**Intermembrane-space APEX2 labelling in mitochondria of Saccharomyces cerevisiae lacking ATP23, compared with wild type**

Atp23 is a protease of the mitochondrial inner membrane that processes and helps assemble the Atp6 subunit of the F1Fo ATP synthase, so cells lacking it have impaired ATP synthase. Wild-type and atp23-deletion cells grown on galactose both expressed an APEX peroxidase in the intermembrane space. Isolated mitochondria were labelled with biotin-phenol and hydrogen peroxide, and biotinylated proteins were captured on streptavidin beads. Differences in what gets labelled show proteins whose position inside the mitochondria changes when the organelle is dysfunctional.

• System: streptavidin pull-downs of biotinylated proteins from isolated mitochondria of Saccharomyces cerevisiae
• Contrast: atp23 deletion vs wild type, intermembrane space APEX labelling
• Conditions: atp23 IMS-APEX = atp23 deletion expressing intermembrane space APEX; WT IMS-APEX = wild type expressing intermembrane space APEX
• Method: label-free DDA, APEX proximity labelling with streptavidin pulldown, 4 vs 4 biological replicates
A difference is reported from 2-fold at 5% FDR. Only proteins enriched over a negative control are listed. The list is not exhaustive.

Of 903 proteins tested, 152 were higher and 35 lower in “atp23 IMS-APEX” than in “WT IMS-APEX”.

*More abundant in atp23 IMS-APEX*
RSM23 (Small ribosomal subunit protein mS29): 28x, 4/4 agree; DUG1 (Cys-Gly metallodipeptidase DUG1): 22x, 4/4 agree; MSF1 (Phenylalanine--tRNA ligase, mitochondrial): 19x, 4/4 agree; GCV2 (Glycine dehydrogenase (decarboxylating), mitochondrial): 19x, 4/4 agree; FOL1 (Folic acid synthesis protein FOL1): 17x, 4/4 agree; MEF1 (Elongation factor G, mitochondrial): 16x, 4/4 agree; RSM24 (Small ribosomal subunit protein mS35): 15x, 4/4 agree; MRPL15 (Large ribosomal subunit protein mL57): 12x, 4/4 agree; MSY1 (Tyrosine--tRNA ligase, mitochondrial): 11x, 4/4 agree; MDJ1 (DnaJ homolog 1, mitochondrial): 10x, 4/4 agree; CIR1 (Probable electron transfer flavoprotein subunit beta): 9.6x, 4/4 agree; ARG8 (Acetylornithine aminotransferase, mitochondrial): 9.5x, 4/4 agree; MRPL24 (Large ribosomal subunit protein bL28m): 9.4x, 4/4 agree; COQ1 (Hexaprenyl pyrophosphate synthase, mitochondrial): 8.7x, 4/4 agree; RSM25 (Small ribosomal subunit protein mS23): 8.6x, 4/4 agree; MTO1 (Mitochondrial translation optimization protein 1): 8.2x, 4/4 agree; YML6 (Large ribosomal subunit protein uL4m): 7.8x, 4/4 agree; ATP11 (Protein ATP11, mitochondrial): 7.5x, 4/4 agree; MRPL6 (Large ribosomal subunit protein uL6m): 7.4x, 4/4 agree; LIP2 (Octanoyltransferase, mitochondrial): 7.4x, 4/4 agree; NAM2 (Leucine--tRNA ligase, mitochondrial): 7.4x, 4/4 agree; CYM1 (Presequence protease, mitochondrial): 7.3x, 4/4 agree; SSQ1 (Iron-sulfur cluster biogenesis chaperone, mitochondrial): 7.2x, 4/4 agree; ICP55 (Intermediate cleaving peptidase 55): 7.2x, 4/4 agree; CBP6 (Cytochrome B pre-mRNA-processing protein 6): 6.8x, 4/4 agree; DSS1 (Exoribonuclease II, mitochondrial): 6.7x, 4/4 agree.
MSR1 (Arginine--tRNA ligase, mitochondrial): 6.7x, 4/4 agree; MRPL25 (Large ribosomal subunit protein mL59): 6.6x, 4/4 agree; MRPL13 (Large ribosomal subunit protein mL50): 6.5x, 4/4 agree; COR1 (Cytochrome b-c1 complex subunit 1, mitochondrial): 6.3x, 4/4 agree; CBP3 (Protein CBP3, mitochondrial): 6.2x, 4/4 agree; DLD2 (D-2-hydroxyglutarate--pyruvate transhydrogenase DLD2): 6.1x, 4/4 agree; MRP21 (Small ribosomal subunit protein bS21m): 5.9x, 4/4 agree; MRPS35 (Small ribosomal subunit protein mS45): 5.9x, 4/4 agree; MRP17 (Small ribosomal subunit protein bS6m): 5.8x, 4/4 agree; CIR2 (Probable electron transfer flavoprotein-ubiquinone oxidoreductase, mitochondrial): 5.7x, 4/4 agree; RSM7 (Small ribosomal subunit protein uS7m): 5.7x, 4/4 agree; MRPS17 (Small ribosomal subunit protein uS17m): 5.7x, 4/4 agree; GCV1 (Aminomethyltransferase, mitochondrial): 5.7x, 4/4 agree; IBA57 (Iron-sulfur cluster assembly factor IBA57, mitochondrial): 5.7x, 4/4 agree; TES1 (Peroxisomal acyl-coenzyme A thioester hydrolase 1): 5.5x, 4/4 agree; COQ6 (Ubiquinone biosynthesis monooxygenase COQ6, mitochondrial): 5.5x, 4/4 agree; MSS116 (ATP-dependent RNA helicase MSS116, mitochondrial): 5.4x, 4/4 agree; MSC6 (Meiotic sister-chromatid recombination protein 6, mitochondrial): 5.4x, 4/4 agree; NAM9 (Small ribosomal subunit protein uS4m): 5.3x, 4/4 agree; MRPL49 (Large ribosomal subunit protein bL21m): 5.3x, 4/4 agree; MCT1 (Malonyl CoA-acyl carrier protein transacylase, mitochondrial): 5.3x, 4/4 agree; RSM22 (Ribosome assembly protein RSM22, mitochondrial): 5.3x, 4/4 agree; MAS2 (Mitochondrial-processing peptidase subunit alpha): 5.3x, 4/4 agree; LPD1 (Dihydrolipoyl dehydrogenase, mitochondrial): 5x, 4/4 agree; ISD11 (Protein ISD11): 5x, 4/4 agree; ILV5 (Ketol-acid reductoisomerase, mitochondrial): 4.9x, 4/4 agree.
APE2 (Aminopeptidase 2, mitochondrial): 4.8x, 4/4 agree; PUT1 (Proline dehydrogenase, mitochondrial): 4.7x, 4/4 agree; MRPS18 (Small ribosomal subunit protein uS11m): 4.7x, 4/4 agree; MRPL20 (Large ribosomal subunit protein mL58): 4.7x, 4/4 agree; POS5 (NADH kinase POS5, mitochondrial): 4.7x, 4/4 agree; SDH5 (Succinate dehydrogenase assembly factor 2, mitochondrial): 4.7x, 4/4 agree; IMO32 (Probable alcohol acetyltransferase): 4.6x, 4/4 agree; MDH1 (Malate dehydrogenase, mitochondrial): 4.6x, 4/4 agree; MRPL3 (Large ribosomal subunit protein mL44): 4.6x, 4/4 agree; PET127 (Putative mitochondrial translation system component PET127): 4.5x, 4/4 agree; HSP60 (Heat shock protein 60, mitochondrial): 4.4x, 4/4 agree; MRPL7 (Large ribosomal subunit protein uL5m): 4.4x, 4/4 agree; CAT2 (Carnitine O-acetyltransferase, mitochondrial): 4.4x, 4/4 agree; MTF2 (Mitochondrial translation factor 2): 4.4x, 4/4 agree; LSC2 (Succinate--CoA ligase [ADP-forming] subunit beta, mitochondrial): 4.2x, 4/4 agree; RSM26 (Small ribosomal subunit protein mS42): 4.2x, 4/4 agree; PDH1 (Probable 2-methylcitrate dehydratase): 4.2x, 4/4 agree; PET54 (Protein PET54): 4.2x, 4/4 agree; MRX12 (MIOREX complex component 12): 4.1x, 4/4 agree; MIS1 (C-1-tetrahydrofolate synthase, mitochondrial): 4x, 4/4 agree; KGD1 (2-oxoglutarate dehydrogenase, mitochondrial): 4x, 4/4 agree; NFU1 (NifU-like protein, mitochondrial): 4x, 4/4 agree; TIM44 (Mitochondrial import inner membrane translocase subunit TIM44): 4x, 4/4 agree; YGR021W (Probable transcriptional regulatory protein HAH1): 4x, 4/4 agree; FUM1 (Fumarate hydratase, mitochondrial): 3.9x, 4/4 agree; HEM1 (5-aminolevulinate synthase, mitochondrial): 3.9x, 4/4 agree.
AIM45 (Probable electron transfer flavoprotein subunit alpha, mitochondrial): 3.9x, 4/4 agree; MMF1 (Protein MMF1, mitochondrial): 3.9x, 4/4 agree; ACP1 (Acyl carrier protein, mitochondrial): 3.8x, 4/4 agree; MDM38 (Mitochondrial distribution and morphology protein 38): 3.8x, 4/4 agree; ARG5,6 (Protein ARG5,6, mitochondrial): 3.7x, 4/4 agree; LEU9 (2-isopropylmalate synthase 2, mitochondrial): 3.7x, 4/4 agree; ALT1 (Alanine aminotransferase, mitochondrial): 3.7x, 4/4 agree; MRPS9 (Small ribosomal subunit protein uS9m): 3.6x, 4/4 agree; SSC1 (Import motor subunit, mitochondrial): 3.6x, 4/4 agree; ARG2 (Amino-acid acetyltransferase, mitochondrial): 3.5x, 4/4 agree; MRPL9 (Large ribosomal subunit protein uL3m): 3.5x, 4/4 agree; BAT1 (Branched-chain-amino-acid aminotransferase, mitochondrial): 3.5x, 4/4 agree; PET123 (Small ribosomal subunit protein mS26): 3.5x, 4/4 agree; MRP7 (Large ribosomal subunit protein bL27m): 3.5x, 4/4 agree; PIM1 (Lon protease homolog, mitochondrial): 3.5x, 4/4 agree; GEP3 (Genetic interactor of prohibitins 3, mitochondrial): 3.4x, 4/4 agree; PDB1 (Pyruvate dehydrogenase E1 component subunit beta, mitochondrial): 3.4x, 4/4 agree; MRP1 (Small ribosomal subunit protein mS43): 3.4x, 4/4 agree; PRX1 (Peroxiredoxin PRX1, mitochondrial): 3.3x, 4/4 agree; IMG1 (Large ribosomal subunit protein bL19m): 3.3x, 4/4 agree; ABF2 (ARS-binding factor 2, mitochondrial): 3.3x, 4/4 agree; PPA2 (Inorganic pyrophosphatase, mitochondrial): 3.2x, 4/4 agree; CIT1 (Citrate synthase, mitochondrial): 3.2x, 4/4 agree; MRP13 (Small ribosomal subunit protein mS27): 3.2x, 4/4 agree; ALD5 (Aldehyde dehydrogenase 5, mitochondrial): 3.2x, 4/4 agree; SDH2 (Succinate dehydrogenase [ubiquinone] iron-sulfur subunit, mitochondrial): 3.2x, 4/4 agree.
AIM17 (Probable oxidoreductase AIM17): 3.2x, 4/4 agree; LYS4 (Homoaconitase, mitochondrial): 3.1x, 4/4 agree; ALD4 (Potassium-activated aldehyde dehydrogenase, mitochondrial): 3.1x, 4/4 agree; MRPL1 (Large ribosomal subunit protein uL1m): 3.1x, 4/4 agree; FMC1 (ATP synthase assembly factor FMC1, mitochondrial): 3.1x, 4/4 agree; HEM15 (Ferrochelatase, mitochondrial): 3.1x, 4/4 agree; MZM1 (Mitochondrial zinc maintenance protein 1, mitochondrial): 3.1x, 4/4 agree; ETR1 (Enoyl-[acyl-carrier-protein] reductase, mitochondrial): 3.1x, 4/4 agree; PDX1 (Pyruvate dehydrogenase complex protein X component, mitochondrial): 3x, 4/4 agree; MRP51 (Small ribosomal subunit protein bS1m): 3x, 4/4 agree; MRPL8 (Large ribosomal subunit protein bL17m): 3x, 4/4 agree; TCM62 (Mitochondrial chaperone TCM62): 3x, 4/4 agree; LSC1 (Succinate--CoA ligase [ADP-forming] subunit alpha, mitochondrial): 3x, 4/4 agree; MRPL11 (Large ribosomal subunit protein uL10m): 3x, 4/4 agree; MAE1 (NAD-dependent malic enzyme, mitochondrial): 2.9x, 4/4 agree; TUF1 (Elongation factor Tu, mitochondrial): 2.9x, 4/4 agree; TUM1 (Thiosulfate sulfurtransferase TUM1): 2.9x, 4/4 agree; MRP4 (Small ribosomal subunit protein uS2m): 2.9x, 4/4 agree; ACO1 (Aconitate hydratase, mitochondrial): 2.9x, 4/4 agree; QCR2 (Cytochrome b-c1 complex subunit 2, mitochondrial): 2.9x, 4/4 agree; YOR022C (Probable phospholipase YOR022C, mitochondrial): 2.9x, 4/4 agree; ACH1 (Acetyl-CoA hydrolase): 2.8x, 4/4 agree; ADH3 (Alcohol dehydrogenase 3, mitochondrial): 2.8x, 4/4 agree; MRPL51 (Large ribosomal subunit protein mL43): 2.8x, 4/4 agree; ACO2 (Homocitrate dehydratase, mitochondrial): 2.8x, 4/4 agree; RDL2 (Thiosulfate sulfurtransferase RDL2, mitochondrial): 2.8x, 4/4 agree.
ILV3 (Dihydroxy-acid dehydratase, mitochondrial): 2.8x, 4/4 agree; ARG7 (Arginine biosynthesis bifunctional protein ArgJ, mitochondrial): 2.8x, 4/4 agree; QCR7 (Cytochrome b-c1 complex subunit 7, mitochondrial): 2.7x, 4/4 agree; NDI1 (Rotenone-insensitive NADH-ubiquinone oxidoreductase, mitochondrial): 2.7x, 4/4 agree; MSS51 (Protein MSS51, mitochondrial): 2.7x, 4/4 agree; IDH1 (Isocitrate dehydrogenase [NAD] subunit 1, mitochondrial): 2.7x, 4/4 agree; MRPL22 (Large ribosomal subunit protein uL22m): 2.7x, 4/4 agree; IDP1 (Isocitrate dehydrogenase [NADP], mitochondrial): 2.6x, 4/4 agree; HSP78 (Heat shock protein 78, mitochondrial): 2.5x, 4/4 agree; MHR1 (Large ribosomal subunit protein mL67): 2.5x, 4/4 agree; MAS1 (Mitochondrial-processing peptidase subunit beta): 2.5x, 4/4 agree; NFS1 (Cysteine desulfurase, mitochondrial): 2.4x, 4/4 agree; LYS12 (Homoisocitrate dehydrogenase, mitochondrial): 2.4x, 4/4 agree; RSM10 (Small ribosomal subunit protein uS10m): 2.4x, 4/4 agree; YDR061W (Uncharacterized ABC transporter ATP-binding protein YDR061W): 2.4x, 4/4 agree; CIT2 (Citrate synthase, peroxisomal): 2.4x, 4/4 agree; YOR131C (Uncharacterized hydrolase YOR131C): 2.3x, 4/4 agree; PDA1 (Pyruvate dehydrogenase E1 component subunit alpha, mitochondrial): 2.2x, 4/4 agree; PUT2 (Delta-1-pyrroline-5-carboxylate dehydrogenase, mitochondrial): 2.2x, 4/4 agree; ILV1 (Threonine dehydratase, mitochondrial): 2.2x, 4/4 agree; AIM9 (Altered inheritance of mitochondria protein 9, mitochondrial): 2.2x, 4/4 agree; COQ8 (Atypical kinase COQ8, mitochondrial): 2.1x, 4/4 agree.

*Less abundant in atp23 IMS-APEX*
ENA1/ENA5/ENA2 (Sodium/potassium exporting P-type ATPase 1): 13x, 4/4 agree; PET494 (COX3 mRNA-specific translational activator PET494): 4.8x, 4/4 agree; GSC2 (1,3-beta-glucan synthase component GSC2): 4.7x, 4/4 agree; ZTA1 (Probable quinone oxidoreductase): 4.7x, 4/4 agree; NCA2 (Nuclear control of ATPase protein 2): 4.3x, 4/4 agree; SPG1 (Stationary phase gene 1 protein): 4.3x, 4/4 agree; SOM1 (Protein SOM1, mitochondrial): 4x, 4/4 agree; LSP1 (Sphingolipid long chain base-responsive protein LSP1): 3.8x, 4/4 agree; YKL133C (Protein MRG3-like): 3.7x, 4/4 agree; VPH1 (V-type proton ATPase subunit a, vacuolar isoform): 3.5x, 4/4 agree; INH1 (F(1)-ATPase inhibitor IF(1), mitochondrial): 3.3x, 4/4 agree; RPS9B (Small ribosomal subunit protein uS4B): 3.3x, 4/4 agree; HEM25 (Mitochondrial glycine transporter): 3.3x, 4/4 agree; PMC1 (Calcium-transporting ATPase 2): 3.1x, 4/4 agree; SAM37 (Sorting assembly machinery 37 kDa subunit): 3.1x, 4/4 agree; FKS1 (1,3-beta-glucan synthase component FKS1): 2.8x, 4/4 agree; UGO1 (Mitochondrial fusion and transport protein UGO1): 2.8x, 4/4 agree; SEN2 (tRNA-splicing endonuclease subunit SEN2): 2.8x, 4/4 agree.
RPS29A (Small ribosomal subunit protein uS14A): 2.8x, 4/4 agree; TGL2 (Triacylglycerol lipase 2): 2.7x, 4/4 agree; PET100 (Protein PET100, mitochondrial): 2.7x, 4/4 agree; UBX2 (UBX domain-containing protein 2): 2.7x, 4/4 agree; PEX11 (Peroxisomal membrane protein PMP27): 2.6x, 4/4 agree; BNA4 (Kynurenine 3-monooxygenase): 2.6x, 4/4 agree; RPL7A (Large ribosomal subunit protein uL30A): 2.6x, 4/4 agree; COX16 (Cytochrome c oxidase assembly protein COX16, mitochondrial): 2.5x, 4/4 agree; LEU5 (Mitochondrial carrier protein LEU5): 2.5x, 4/4 agree; YSC83 (UPF0744 protein YSC83): 2.4x, 4/4 agree; YPQ1 (Vacuolar lysine transporter YPQ1): 2.2x, 4/4 agree; ATP19 (ATP synthase subunit K, mitochondrial): 2.2x, 4/4 agree; TAZ1 (Tafazzin): 2.1x, 4/4 agree; FIS1 (Mitochondrial fission 1 protein): 2x, 4/4 agree.

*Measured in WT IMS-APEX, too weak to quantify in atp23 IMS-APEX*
HOS4 (Protein HOS4): 4/4 replicates; DIP5 (Dicarboxylic amino acid permease): 4/4 replicates; ATP23 (Mitochondrial inner membrane protease ATP23): 4/4 replicates.

Proteins higher in the mutant's intermembrane-space labelling are mostly normal matrix residents. They include mitoribosomal subunits (RSM23, RSM24, MRPL15, MRPL24, YML6) and mitochondrial aminoacyl-tRNA synthetases (MSF1, MSY1, NAM2, MSR1). ATP23 itself was detected only in wild type. Several plasma-membrane proteins (ENA1, GSC2, FKS1) are lower in the mutant, which may reflect differing amounts of co-purifying membranes rather than mitochondrial biology.